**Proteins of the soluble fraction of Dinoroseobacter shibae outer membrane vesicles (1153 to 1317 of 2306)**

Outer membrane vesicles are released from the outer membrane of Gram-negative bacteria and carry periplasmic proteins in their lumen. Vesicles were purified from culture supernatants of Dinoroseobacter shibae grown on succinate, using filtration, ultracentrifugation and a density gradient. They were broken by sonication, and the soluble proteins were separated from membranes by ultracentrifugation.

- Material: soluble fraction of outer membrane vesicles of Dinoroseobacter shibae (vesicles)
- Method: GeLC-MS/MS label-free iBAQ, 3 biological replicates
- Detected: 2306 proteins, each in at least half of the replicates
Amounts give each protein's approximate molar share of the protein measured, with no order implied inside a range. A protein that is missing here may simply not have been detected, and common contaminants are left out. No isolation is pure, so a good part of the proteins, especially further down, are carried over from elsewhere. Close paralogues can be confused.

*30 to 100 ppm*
Gene or accession	Description
der	GTPase Der
Dshi_0004	AMP nucleosidase
Dshi_0106	transcriptional regulator[Dinoroseobacter shibae DFL-12 DSM 16493]
Dshi_0166	threonine-phosphate decarboxylase[Dinoroseobacter shibae DFL-12 DSM 16493]
Dshi_0240	glutathione S-transferase domain protein[Dinoroseobacter shibae DFL-12 DSM 16493]
Dshi_0292	Fe2OG dioxygenase domain-containing protein
Dshi_0327	MOSC domain protein[Dinoroseobacter shibae DFL-12 DSM 16493]
Dshi_0536	dihydrolipoamide acetyltransferase[Dinoroseobacter shibae DFL-12 DSM 16493]
Dshi_0540	NnrU family protein[Dinoroseobacter shibae DFL-12 DSM 16493]
Dshi_0595	rod shape-determining protein mreB[Dinoroseobacter shibae DFL-12 DSM 16493]
Dshi_0677	Sulfotransferase family protein
Dshi_0889	alanine racemase domain protein[Dinoroseobacter shibae DFL-12 DSM 16493]
Dshi_0897	virulence protein SrfB[Dinoroseobacter shibae DFL-12 DSM 16493]
Dshi_0899	Uncharacterized protein
Dshi_0980	UPF0262 protein Dshi_0980
Dshi_1179	YhdP central domain-containing protein
Dshi_1235	xylulokinase[Dinoroseobacter shibae DFL-12 DSM 16493]
Dshi_1280	aminotransferase class V[Dinoroseobacter shibae DFL-12 DSM 16493]
Dshi_1326	NADH-ubiquinone oxidoreductase chain 4L[Dinoroseobacter shibae DFL-12 DSM 16493]
Dshi_1358	short-chain dehydrogenase/reductase SDR[Dinoroseobacter shibae DFL-12 DSM 16493]
Dshi_1529	guanylate kinase[Dinoroseobacter shibae DFL-12 DSM 16493]
Dshi_1561	transcription repair coupling factor[Dinoroseobacter shibae DFL-12 DSM 16493]
Dshi_1600	monooxygenase[Dinoroseobacter shibae DFL-12 DSM 16493]
Dshi_1609	shikimate kinase[Dinoroseobacter shibae DFL-12 DSM 16493]
Dshi_1625	Yip1 domain-containing protein
Dshi_1655	glucokinase[Dinoroseobacter shibae DFL-12 DSM 16493]
Dshi_1709	small conductance mechanosensitive channel[Dinoroseobacter shibae DFL-12 DSM 16493]
Dshi_1752	3-hydroxyisobutyrate dehydrogenase[Dinoroseobacter shibae DFL-12 DSM 16493]
Dshi_1811	dihydrolipoyl dehydrogenase[Dinoroseobacter shibae DFL-12 DSM 16493]
Dshi_1838	putative nitrogen regulation protein PII[Dinoroseobacter shibae DFL-12 DSM 16493]
Dshi_1904	AlgX/AlgJ SGNH hydrolase-like domain-containing protein
Dshi_1955	putative short-chain dehydrogenase[Dinoroseobacter shibae DFL-12 DSM 16493]
Dshi_1976	putative ribokinase[Dinoroseobacter shibae DFL-12 DSM 16493]
Dshi_2065	Conserved hypothetical FMN binding protein
Dshi_2228	putative aminotransferase[Dinoroseobacter shibae DFL-12 DSM 16493]
Dshi_2234	putative polyhydroxyalkanoate depolymerase[Dinoroseobacter shibae DFL-12 DSM 16493]
Dshi_2252	riboflavin synthase, alpha subunit[Dinoroseobacter shibae DFL-12 DSM 16493]
Dshi_2285	Lipoprotein
Dshi_2288	putative TRAP transporter solute receptor[Dinoroseobacter shibae DFL-12 DSM 16493]
Dshi_2350	putative molybdopterin biosynthesis protein[Dinoroseobacter shibae DFL-12 DSM 16493]
Dshi_2401	pyruvate, phosphate dikinase[Dinoroseobacter shibae DFL-12 DSM 16493]
Dshi_2476	Iron-sulfur cluster carrier protein
Dshi_2513	Uncharacterized protein
Dshi_2610	ribosomal large subunit pseudouridine synthase[Dinoroseobacter shibae DFL-12 DSM 16493]
Dshi_2745	Uncharacterized isomerase
Dshi_2802	oxidoreductase[Dinoroseobacter shibae DFL-12 DSM 16493]
Dshi_2837	aminotransferase[Dinoroseobacter shibae DFL-12 DSM 16493]
Dshi_2846	inner-membrane translocator[Dinoroseobacter shibae DFL-12 DSM 16493]
Dshi_2853	alcohol dehydrogenase[Dinoroseobacter shibae DFL-12 DSM 16493]
Dshi_2861	succinate dehydrogenase[Dinoroseobacter shibae DFL-12 DSM 16493]
Dshi_2973	peptidyl-dipeptidase[Dinoroseobacter shibae DFL-12 DSM 16493]
Dshi_2976	coenzyme A biosynthesis bifunctional protein[Dinoroseobacter shibae DFL-12 DSM 16493]
Dshi_3023	endonuclease III[Dinoroseobacter shibae DFL-12 DSM 16493]
Dshi_3054	phospholipid/glycerol acyltransferase[Dinoroseobacter shibae DFL-12 DSM 16493]
Dshi_3075	electron transfer flavoprotein-ubiquinone[Dinoroseobacter shibae DFL-12 DSM 16493]
Dshi_3139	cupin domain protein[Dinoroseobacter shibae DFL-12 DSM 16493]
Dshi_3284	putative molybdopterin biosynthesis protein[Dinoroseobacter shibae DFL-12 DSM 16493]
Dshi_3298	Uncharacterized protein
Dshi_3345	nicotinate phosphoribosyltransferase[Dinoroseobacter shibae DFL-12 DSM 16493]
Dshi_3451	septum formation protein[Dinoroseobacter shibae DFL-12 DSM 16493]
Dshi_3558	Uncharacterized protein
Dshi_3619	protein of unknown function DUF461[Dinoroseobacter shibae DFL-12 DSM 16493]
Dshi_3647	conjugation TrbI family protein[Dinoroseobacter shibae DFL-12 DSM 16493]
Dshi_3832	glucosylglycerol-phosphate synthase[Dinoroseobacter shibae DFL-12 DSM 16493]
Dshi_3888	L-amino-acid oxidase[Dinoroseobacter shibae DFL-12 DSM 16493]
Dshi_4115	dTDP-glucose 4,6-dehydratase[Dinoroseobacter shibae DFL-12 DSM 16493]
Dshi_4158	acetoin reductase[Dinoroseobacter shibae DFL-12 DSM 16493]
ispDF	Bifunctional enzyme IspD/IspF
murA	UDP-N-acetylglucosamine 1-carboxyvinyltransferase
murI	Glutamate racemase
nuoB	NADH-quinone oxidoreductase subunit B
nuoI	NADH-quinone oxidoreductase subunit I
rpoZ	DNA-directed RNA polymerase subunit omega
rpsT	Small ribosomal subunit protein bS20

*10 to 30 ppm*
Id	Protein
cmk	Cytidylate kinase
Dshi_0015	ribonuclease R[Dinoroseobacter shibae DFL-12 DSM 16493]
Dshi_0063	inositol-phosphate phosphatase[Dinoroseobacter shibae DFL-12 DSM 16493]
Dshi_0074	acetyl-CoA acetyltransferase[Dinoroseobacter shibae DFL-12 DSM 16493]
Dshi_0105	HTH OST-type domain-containing protein
Dshi_0126	Uncharacterized protein
Dshi_0136	cytosolic glycerophosphoryl diester[Dinoroseobacter shibae DFL-12 DSM 16493]
Dshi_0315	ribosomal large subunit pseudouridine synthase[Dinoroseobacter shibae DFL-12 DSM 16493]
Dshi_0321	glutamate/glutamine/aspartate/asparagine ABC[Dinoroseobacter shibae DFL-12 DSM 16493]
Dshi_0365	anti-ECFsigma factor[Dinoroseobacter shibae DFL-12 DSM 16493]
Dshi_0469	Uncharacterized protein
Dshi_0504	formate dehydrogenase alpha chain[Dinoroseobacter shibae DFL-12 DSM 16493]
Dshi_0505	formate dehydrogenase iron-sulfur subunit[Dinoroseobacter shibae DFL-12 DSM 16493]
Dshi_0584	capsule polysaccharide export[Dinoroseobacter shibae DFL-12 DSM 16493]
Dshi_0650	DNA polymerase III[Dinoroseobacter shibae DFL-12 DSM 16493]
Dshi_0672	short-chain dehydrogenase/reductase SDR[Dinoroseobacter shibae DFL-12 DSM 16493]
Dshi_0786	transcriptional regulator[Dinoroseobacter shibae DFL-12 DSM 16493]
Dshi_0858	ABC transporter related[Dinoroseobacter shibae DFL-12 DSM 16493]
Dshi_1004	acyl-CoA dehydrogenase domain protein[Dinoroseobacter shibae DFL-12 DSM 16493]
Dshi_1011	ferric uptake regulator[Dinoroseobacter shibae DFL-12 DSM 16493]
Dshi_1014	CBS domain containing protein[Dinoroseobacter shibae DFL-12 DSM 16493]
Dshi_1048	enoyl-CoA hydratase/isomerase[Dinoroseobacter shibae DFL-12 DSM 16493]
Dshi_1049	short-chain dehydrogenase/reductase SDR[Dinoroseobacter shibae DFL-12 DSM 16493]
Dshi_1083	RDD domain containing protein[Dinoroseobacter shibae DFL-12 DSM 16493]
Dshi_1127	response regulator receiver protein[Dinoroseobacter shibae DFL-12 DSM 16493]
Dshi_1130	SAF domain protein[Dinoroseobacter shibae DFL-12 DSM 16493]
Dshi_1147	processing peptidase[Dinoroseobacter shibae DFL-12 DSM 16493]
Dshi_1216	2-dehydropantoate 2-reductase[Dinoroseobacter shibae DFL-12 DSM 16493]
Dshi_1330	biotin--acetyl-CoA-carboxylase ligase[Dinoroseobacter shibae DFL-12 DSM 16493]
Dshi_1377	2OG-Fe(II) oxygenase[Dinoroseobacter shibae DFL-12 DSM 16493]
Dshi_1390	NADH:ubiquinone oxidoreductase 17.2 kD subunit[Dinoroseobacter shibae DFL-12 DSM 16493]
Dshi_1404	branched-chain amino acid ABC transporter[Dinoroseobacter shibae DFL-12 DSM 16493]
Dshi_1500	outer membrane chaperone Skp[Dinoroseobacter shibae DFL-12 DSM 16493]
Dshi_1503	Phosphatidate cytidyltransferase
Dshi_1527	PAS domain-containing protein
Dshi_1530	gamma-class carbonic anhydrase family protein[Dinoroseobacter shibae DFL-12 DSM 16493]
Dshi_1559	major facilitator superfamily transporter[Dinoroseobacter shibae DFL-12 DSM 16493]
Dshi_1565	acylase precursor[Dinoroseobacter shibae DFL-12 DSM 16493]
Dshi_1569	Trk system potassium uptake protein[Dinoroseobacter shibae DFL-12 DSM 16493]
Dshi_1666	putative flavohemoglobin[Dinoroseobacter shibae DFL-12 DSM 16493]
Dshi_1725	putative Segregation and condensation protein A[Dinoroseobacter shibae DFL-12 DSM 16493]
Dshi_1739	DUF808 domain-containing protein
Dshi_1749	Putative glutamate--cysteine ligase 2
Dshi_1759	N-acetyl-gamma-glutamyl-phosphate reductase[Dinoroseobacter shibae DFL-12 DSM 16493]
Dshi_1775	putative glutamate--ammonia ligase[Dinoroseobacter shibae DFL-12 DSM 16493]
Dshi_1793	xanthine phosphoribosyltransferase[Dinoroseobacter shibae DFL-12 DSM 16493]
Dshi_1824	putative sucrose phosphorylase[Dinoroseobacter shibae DFL-12 DSM 16493]
Dshi_1885	putative salicylate hydroxylase[Dinoroseobacter shibae DFL-12 DSM 16493]
Dshi_1886	putative Exodeoxyribonuclease III[Dinoroseobacter shibae DFL-12 DSM 16493]
Dshi_1935	putative thioredoxin reductase trxB with an[Dinoroseobacter shibae DFL-12 DSM 16493]
Dshi_2028	putative allophanate hydrolase subunit 1[Dinoroseobacter shibae DFL-12 DSM 16493]
Dshi_2052	Hemin uptake protein hemP
Dshi_2079	HTH-type transcriptional regulator[Dinoroseobacter shibae DFL-12 DSM 16493]
Dshi_2161	serine O-acetyltransferase[Dinoroseobacter shibae DFL-12 DSM 16493]
Dshi_2199	aspartate/glutamate racemase family protein[Dinoroseobacter shibae DFL-12 DSM 16493]
Dshi_2216	Uncharacterized protein
Dshi_2351	XdhC/CoxI family protein
Dshi_2371	dihydroorotase[Dinoroseobacter shibae DFL-12 DSM 16493]
Dshi_2398	dihydropteroate synthase[Dinoroseobacter shibae DFL-12 DSM 16493]
Dshi_2466	Tail sheath protein C-terminal domain-containing protein
Dshi_2483	DNA helicase II[Dinoroseobacter shibae DFL-12 DSM 16493]
Dshi_2568	response regulator protein[Dinoroseobacter shibae DFL-12 DSM 16493]
Dshi_2591	transcriptional regulator[Dinoroseobacter shibae DFL-12 DSM 16493]
Dshi_2630	putative glyoxalase[Dinoroseobacter shibae DFL-12 DSM 16493]
Dshi_2677	lipolytic protein[Dinoroseobacter shibae DFL-12 DSM 16493]
Dshi_2685	glyceraldehyde-3-phosphate dehydrogenase[Dinoroseobacter shibae DFL-12 DSM 16493]
Dshi_2730	FG-GAP repeat protein
Dshi_2788	UPF0173 metal-dependent hydrolase Dshi_2788
Dshi_2791	5-bromo-4-chloroindolyl phosphate hydrolysis protein
Dshi_2855	methylmalonyl-CoA mutase[Dinoroseobacter shibae DFL-12 DSM 16493]
Dshi_2883	2-oxoglutarate dehydrogenase E1 component[Dinoroseobacter shibae DFL-12 DSM 16493]
Dshi_2930	putative 2-hydroxychromene-2-carboxylate[Dinoroseobacter shibae DFL-12 DSM 16493]
Dshi_2947	homospermidine synthase[Dinoroseobacter shibae DFL-12 DSM 16493]
Dshi_3268	putative coenzyme F420 hydrogenase[Dinoroseobacter shibae DFL-12 DSM 16493]
Dshi_3279	putative glutathione S-transferase family[Dinoroseobacter shibae DFL-12 DSM 16493]
Dshi_3333	UPF0246 protein Dshi_3333
Dshi_3339	Phytase-like domain-containing protein
Dshi_3473	threonine dehydratase biosynthetic[Dinoroseobacter shibae DFL-12 DSM 16493]
Dshi_3502	magnesium-chelatase 38 kDa subunit[Dinoroseobacter shibae DFL-12 DSM 16493]
Dshi_3565	arginine biosynthesis bifunctional protein ArgJ[Dinoroseobacter shibae DFL-12 DSM 16493]
Dshi_3582	PTS IIA-like nitrogen-regulatory protein PtsN[Dinoroseobacter shibae DFL-12 DSM 16493]
Dshi_3806	NADH-ubiquinone oxidoreductase chain 4L[Dinoroseobacter shibae DFL-12 DSM 16493]
Dshi_3840	acetolactate synthase[Dinoroseobacter shibae DFL-12 DSM 16493]
Dshi_3868	UDP-glucose 4-epimerase[Dinoroseobacter shibae DFL-12 DSM 16493]
Dshi_3982	conjugation TrbI family protein[Dinoroseobacter shibae DFL-12 DSM 16493]
Dshi_4020	filamentation induced by cAMP protein Fic[Dinoroseobacter shibae DFL-12 DSM 16493]
prfA	Peptide chain release factor 1
rimP	Ribosome maturation factor RimP
rlmH	Ribosomal RNA large subunit methyltransferase H
rnc	Ribonuclease 3
rplX	Large ribosomal subunit protein uL24